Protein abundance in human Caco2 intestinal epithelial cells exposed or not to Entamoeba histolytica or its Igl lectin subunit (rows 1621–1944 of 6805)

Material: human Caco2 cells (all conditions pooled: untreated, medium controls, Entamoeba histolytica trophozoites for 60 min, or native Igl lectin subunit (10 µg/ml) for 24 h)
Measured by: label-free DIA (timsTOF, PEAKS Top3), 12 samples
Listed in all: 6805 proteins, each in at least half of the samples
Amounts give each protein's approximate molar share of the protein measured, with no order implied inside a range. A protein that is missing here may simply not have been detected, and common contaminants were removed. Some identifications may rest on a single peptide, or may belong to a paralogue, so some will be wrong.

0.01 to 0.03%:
AAMP Angio-associated migratory cell protein
AATF Protein AATF
ABRACL Costars family protein ABRACL
ACACA Acetyl-CoA carboxylase 1
ACAP3 Arf-GAP with coiled-coil, ANK repeat and PH domain-containing protein 3
ACOT13 Acyl-coenzyme A thioesterase 13
ACOT7 Cytosolic acyl coenzyme A thioester hydrolase
ACOT9 Acyl-coenzyme A thioesterase 9, mitochondrial
ACSL4 Long-chain-fatty-acid--CoA ligase 4
ACY1 Aminoacylase-1
AFG2A ATPase family gene 2 protein homolog A
AFG3L2 Mitochondrial inner membrane m-AAA protease component AFG3L2
AKAP1 A-kinase anchor protein 1, mitochondrial
AKR7A2 Aflatoxin B1 aldehyde reductase member 2
ALDH18A1 Delta-1-pyrroline-5-carboxylate synthase
AMACR Alpha-methylacyl-CoA racemase
ANAPC4 Anaphase-promoting complex subunit 4
ANKRD17 Ankyrin repeat domain-containing protein 17
ANP32D Acidic leucine-rich nuclear phosphoprotein 32 family member D
ANXA11 Annexin A11
APIP Methylthioribulose-1-phosphate dehydratase
APP Amyloid-beta precursor protein
ARAP3 Arf-GAP with Rho-GAP domain, ANK repeat and PH domain-containing protein 3
ARF4 ADP-ribosylation factor 4
ARHGAP12 Rho GTPase-activating protein 12
ARHGAP35 Rho GTPase-activating protein 35
ARHGEF2 Rho guanine nucleotide exchange factor 2
ARNT Aryl hydrocarbon receptor nuclear translocator
ASH1L Histone-lysine N-methyltransferase ASH1L
ATP1A4 Sodium/potassium-transporting ATPase subunit alpha-4
ATP1B1 Sodium/potassium-transporting ATPase subunit beta-1
BAG1 BAG family molecular chaperone regulator 1
BANF1 Barrier-to-autointegration factor
BAZ1B Tyrosine-protein kinase BAZ1B
BCL9L B-cell CLL/lymphoma 9-like protein
BLTP3A Bridge-like lipid transfer protein family member 3A
BOP1 Ribosome biogenesis protein BOP1
BSG Basigin
BUB3 Mitotic checkpoint protein BUB3
CAB39 Calcium-binding protein 39
CALCOCO2 Calcium-binding and coiled-coil domain-containing protein 2
CAMSAP2 Calmodulin-regulated spectrin-associated protein 2
CAPN2 Calpain-2 catalytic subunit
CARM1 Histone-arginine methyltransferase CARM1
CASK Peripheral plasma membrane protein CASK
CASP2 Caspase-2
CASZ1 Zinc finger protein castor homolog 1
CBX8 Chromobox protein homolog 8
CCDC9 Coiled-coil domain-containing protein 9
CCDC91 Coiled-coil domain-containing protein 91
CCNDBP1 Cyclin-D1-binding protein 1
CEP250 Centrosome-associated protein CEP250
CEP295 Centrosomal protein of 295 kDa
CGN Cingulin
CHAMP1 Chromosome alignment-maintaining phosphoprotein 1
CHMP4A Charged multivesicular body protein 4a
CIP2A Protein CIP2A
CLTB Clathrin light chain B
CNN3 Calponin-3
CNOT9 CCR4-NOT transcription complex subunit 9
COLGALT1 Procollagen galactosyltransferase 1
COMMD8 COMM domain-containing protein 8
COMMD9 COMM domain-containing protein 9
COPB1 Coatomer subunit beta
CPSF3 Cleavage and polyadenylation specificity factor subunit 3
CPSF7 Cleavage and polyadenylation specificity factor subunit 7
CRK Adapter molecule crk
CSNK2A2 Casein kinase II subunit alpha'
CSRP1 Cysteine and glycine-rich protein 1
CTIF CBP80/20-dependent translation initiation factor
CTNNBL1 Beta-catenin-like protein 1
CTNND1 Catenin delta-1
CTR9 RNA polymerase-associated protein CTR9 homolog
CUL1 Cullin-1
CYFIP1 Cytoplasmic FMR1-interacting protein 1
DCAF7 DDB1- and CUL4-associated factor 7
DDAH2 Putative hydrolase DDAH2
DDX23 Probable ATP-dependent RNA helicase DDX23
DDX31 ATP-dependent DNA helicase DDX31
DDX50 ATP-dependent RNA helicase DDX50
DGKB Diacylglycerol kinase beta
DHX29 ATP-dependent RNA helicase DHX29
DHX30 ATP-dependent RNA helicase DHX30
DNAAF5 Dynein axonemal assembly factor 5
DNAJB2 DnaJ homolog subfamily B member 2
DNAJC3 DnaJ homolog subfamily C member 3
DNM2 Dynamin-2
DTYMK Thymidylate kinase
DUS3L tRNA-dihydrouridine(47) synthase [NAD(P)(+)]-like
E2F4 Transcription factor E2F4
EED Polycomb protein EED
EHMT2 Histone-lysine N-methyltransferase EHMT2
EIF3K Eukaryotic translation initiation factor 3 subunit K
ELP1 Elongator complex protein 1
EMC1 ER membrane protein complex subunit 1
ENOPH1 Enolase-phosphatase E1
EPCAM Epithelial cell adhesion molecule
EPN2 Epsin-2
ERC1 ELKS/Rab6-interacting/CAST family member 1
EVPL Envoplakin
EXOSC1 Exosome complex component CSL4
EXOSC2 Exosome complex component RRP4
FABP5 Fatty acid-binding protein 5
FAF1 FAS-associated factor 1
FBXL15 F-box/LRR-repeat protein 15
FDFT1 Squalene synthase
FDXR NADPH:adrenodoxin oxidoreductase, mitochondrial
FERMT1 Fermitin family homolog 1
FLOT2 Flotillin-2
FNBP1 Formin-binding protein 1
FOXC1 Forkhead box protein C1
G3BP1 Ras GTPase-activating protein-binding protein 1
GAA Lysosomal alpha-glucosidase
GAN Gigaxonin
GAPVD1 GTPase-activating protein and VPS9 domain-containing protein 1
GATA2 Endothelial transcription factor GATA-2
GDI1 Rab GDP dissociation inhibitor alpha
GET4 Golgi to ER traffic protein 4 homolog
GGH Gamma-glutamyl hydrolase
GLMN Glomulin
GMPR2 GMP reductase 2
GNE Bifunctional UDP-N-acetylglucosamine 2-epimerase/N-acetylmannosamine kinase
GNL3 Guanine nucleotide-binding protein-like 3
GNPNAT1 Glucosamine 6-phosphate N-acetyltransferase
GPHN Gephyrin
GPS1 COP9 signalosome complex subunit 1
GSPT1 Eukaryotic peptide chain release factor GTP-binding subunit ERF3A
GSTK1 Glutathione S-transferase kappa 1
GTF3C4 General transcription factor 3C polypeptide 4
HAGH Hydroxyacylglutathione hydrolase, mitochondrial
HAUS4 HAUS augmin-like complex subunit 4
HCFC1 Host cell factor 1
HEATR3 HEAT repeat-containing protein 3
HK2 Hexokinase-2
HLTF Helicase-like transcription factor
HMBS Porphobilinogen deaminase
HNRNPCL2 Heterogeneous nuclear ribonucleoprotein C-like 2
HNRNPCL3 Heterogeneous nuclear ribonucleoprotein C-like 3
HNRNPCL4 Heterogeneous nuclear ribonucleoprotein C-like 4
HNRNPDL Heterogeneous nuclear ribonucleoprotein D-like
HTT Huntingtin
INCENP Inner centromere protein
INTS1 Integrator complex subunit 1
ITPRID2 Protein ITPRID2
JPH1 Junctophilin-1
KANSL1 KAT8 regulatory NSL complex subunit 1
KIF27 Kinesin-like protein KIF27
KIF2C Kinesin-like protein KIF2C
LAMB1 Laminin subunit beta-1
LAMB3 Laminin subunit beta-3
LAMP1 Lysosome-associated membrane glycoprotein 1
LAP3 Cytosol aminopeptidase
LGALS4 Galectin-4
LGALS8 Galectin-8
LMNB2 Lamin-B2
LNPEP Leucyl-cystinyl aminopeptidase
LRRC47 Leucine-rich repeat-containing protein 47
LSM5 U6 snRNA-associated Sm-like protein LSm5
MAD1L1 Mitotic spindle assembly checkpoint protein MAD1
MAEA E3 ubiquitin-protein transferase MAEA
MAP2K6 Dual specificity mitogen-activated protein kinase kinase 6
MASTL Serine/threonine-protein kinase greatwall
MB21D2 Nucleotidyltransferase MB21D2
MCCC2 Methylcrotonoyl-CoA carboxylase beta chain, mitochondrial
MEMO1 Protein MEMO1
MESD LRP chaperone MESD
METTL14 N(6)-adenosine-methyltransferase non-catalytic subunit METTL14
MGMT Methylated-DNA--protein-cysteine methyltransferase
MIPEP Mitochondrial intermediate peptidase
MOCOS Molybdenum cofactor sulfurase
MON2 Protein MON2 homolog
MPHOSPH9 M-phase phosphoprotein 9
MPP1 55 kDa erythrocyte membrane protein
MRE11 Double-strand break repair protein MRE11
MRPL12 Large ribosomal subunit protein bL12m
MRPL16 Large ribosomal subunit protein uL16m
MRPL44 Large ribosomal subunit protein mL44
MRPL48 Large ribosomal subunit protein mL48
MRPS6 Small ribosomal subunit protein bS6m
MSN Moesin
MVD Diphosphomevalonate decarboxylase
MYO9B Unconventional myosin-IXb
NADK NAD kinase
NCAPH Condensin complex subunit 2
NDC80 Kinetochore protein NDC80 homolog
NDRG1 Protein NDRG1
NMD3 60S ribosomal export protein NMD3
NOL6 Nucleolar protein 6
NOP2 28S rRNA (cytosine(4447)-C(5))-methyltransferase
NT5C2 Cytosolic purine 5'-nucleotidase
NUDCD2 NudC domain-containing protein 2
NUP153 Nuclear pore complex protein Nup153
NUP98 Nuclear pore complex protein Nup98-Nup96
OGFOD1 Prolyl 3-hydroxylase OGFOD1
OGFR Opioid growth factor receptor
P3H1 Prolyl 3-hydroxylase 1
P4HA2 Prolyl 4-hydroxylase subunit alpha-2
PAK1IP1 p21-activated protein kinase-interacting protein 1
PBDC1 Protein PBDC1
PBK Lymphokine-activated killer T-cell-originated protein kinase
PCCB Propionyl-CoA carboxylase beta chain, mitochondrial
PCNX3 Pecanex-like protein 3
PDE12 2',5'-phosphodiesterase 12
PDS5B Sister chromatid cohesion protein PDS5 homolog B
PEX1 Peroxisomal ATPase PEX1
PEX19 Peroxisomal biogenesis factor 19
PFDN5 Prefoldin subunit 5
PGM2 Phosphopentomutase
PGP Glycerol-3-phosphate phosphatase
PHKA1 Phosphorylase b kinase regulatory subunit alpha, skeletal muscle isoform
PHPT1 14 kDa phosphohistidine phosphatase
PI4K2A Phosphatidylinositol 4-kinase type 2-alpha
PIK3R2 Phosphatidylinositol 3-kinase regulatory subunit beta
PIR Pirin
PITPNA Phosphatidylinositol transfer protein alpha isoform
PITPNB Phosphatidylinositol transfer protein beta isoform
PLEKHO2 Pleckstrin homology domain-containing family O member 2
PLIN2 Perilipin-2
PLIN3 Perilipin-3
PNN Pinin
POLA1 DNA polymerase alpha catalytic subunit
POLD3 DNA polymerase delta subunit 3
POLRMT DNA-directed RNA polymerase, mitochondrial
POSTN Periostin
PPCS Phosphopantothenate--cysteine ligase
PPIF Peptidyl-prolyl cis-trans isomerase F, mitochondrial
PPP2R2A Serine/threonine-protein phosphatase 2A 55 kDa regulatory subunit B alpha isoform
PPP6R2 Serine/threonine-protein phosphatase 6 regulatory subunit 2
PPP6R3 Serine/threonine-protein phosphatase 6 regulatory subunit 3
PPWD1 Peptidylprolyl isomerase domain and WD repeat-containing protein 1
PRCP Lysosomal Pro-X carboxypeptidase
PRRC2A Protein PRRC2A
PRTFDC1 Phosphoribosyltransferase domain-containing protein 1
PSAT1 Phosphoserine aminotransferase
PSMD10 26S proteasome non-ATPase regulatory subunit 10
PTGR1 Prostaglandin reductase 1
PYGL Glycogen phosphorylase, liver form
RAB21 Ras-related protein Rab-21
RAB5B Ras-related protein Rab-5B
RABEP1 Rab GTPase-binding effector protein 1
RABGGTA Geranylgeranyl transferase type-2 subunit alpha
RAD50 DNA repair protein RAD50
RAI14 Ankycorbin
RALBP1 RalA-binding protein 1
RANBP6 Ran-binding protein 6
RBM6 RNA-binding protein 6
REXO2 Oligoribonuclease, mitochondrial
RFC1 Replication factor C subunit 1
RFC2 Replication factor C subunit 2
RIC1 Guanine nucleotide exchange factor subunit RIC1
RIC8A Chaperone Ric-8A
RNF114 E3 ubiquitin-protein ligase RNF114
RPRD1B Regulation of nuclear pre-mRNA domain-containing protein 1B
RPS6KC1 Ribosomal protein S6 kinase delta-1
RRP12 RRP12-like protein
RTRAF RNA transcription, translation and transport factor protein
SAMHD1 Deoxynucleoside triphosphate triphosphohydrolase SAMHD1
SAR1A Small COPII coat GTPase SAR1A
SART1 U4/U6.U5 tri-snRNP-associated protein 1
SCAPER S phase cyclin A-associated protein in the endoplasmic reticulum
SCO2 Protein SCO2 homolog, mitochondrial
SDHA Succinate dehydrogenase [ubiquinone] flavoprotein subunit, mitochondrial
SEC23B Protein transport protein Sec23B
SEC24B Protein transport protein Sec24B
SETD3 Actin-histidine N-methyltransferase
SF3A3 Splicing factor 3A subunit 3
SF3B4 Splicing factor 3B subunit 4
SF3B5 Splicing factor 3B subunit 5
SFN 14-3-3 protein sigma
SHPK Sedoheptulokinase
SKA3 Spindle and kinetochore-associated protein 3
SKIC2 Superkiller complex protein 2
SLC25A24 Mitochondrial adenyl nucleotide antiporter SLC25A24
SLC2A14 Solute carrier family 2, facilitated glucose transporter member 14
SMC2 Structural maintenance of chromosomes protein 2
SNX5 Sorting nexin-5
SORBS2 Sorbin and SH3 domain-containing protein 2
SORBS3 Vinexin
SRPRB Signal recognition particle receptor subunit beta
ST14 Suppressor of tumorigenicity 14 protein
STMN2 Stathmin-2
STRN3 Striatin-3
SYNCRIP Heterogeneous nuclear ribonucleoprotein Q
TBCE Tubulin-specific chaperone E
TCEA1 Transcription elongation factor A protein 1
TGM2 Protein-glutamine gamma-glutamyltransferase 2
THOC2 THO complex subunit 2
TMT1B Thiol S-methyltransferase TMT1B
TNFRSF10A Tumor necrosis factor receptor superfamily member 10A
TPD52 Tumor protein D52
TRIM33 E3 ubiquitin-protein ligase TRIM33
TRMT61A tRNA (adenine(58)-N(1))-methyltransferase catalytic subunit TRMT61A
TST Thiosulfate sulfurtransferase
TTC27 Tetratricopeptide repeat protein 27
TTC38 Tetratricopeptide repeat protein 38
TUFT1 Tuftelin
TUT7 Terminal uridylyltransferase 7
TWF2 Twinfilin-2
UBE2M NEDD8-conjugating enzyme Ubc12
UBE3A Ubiquitin-protein ligase E3A
UBR2 E3 ubiquitin-protein ligase UBR2
UFL1 E3 UFM1-protein ligase 1
UPF1 Regulator of nonsense transcripts 1
UPP1 Uridine phosphorylase 1
URGCP Up-regulator of cell proliferation
USP24 Ubiquitin carboxyl-terminal hydrolase 24
VAV2 Guanine nucleotide exchange factor VAV2
VDAC2 Non-selective voltage-gated ion channel VDAC2
VPS36 Vacuolar protein-sorting-associated protein 36
VPS51 Vacuolar protein sorting-associated protein 51 homolog
WAPL Wings apart-like protein homolog
WASL Actin nucleation-promoting factor WASL
WBP11 WW domain-binding protein 11
WBP2 WW domain-binding protein 2
WDR18 WD repeat-containing protein 18
WDR33 pre-mRNA 3' end processing protein WDR33
WDR70 WD repeat-containing protein 70
WDR77 Methylosome protein WDR77
WFS1 Wolframin
XPOT Exportin-T
ZC3H11B Zinc finger CCCH domain-containing protein 11B
ZMPSTE24 CAAX prenyl protease 1 homolog
ZW10 Centromere/kinetochore protein zw10 homolog
ZYX Zyxin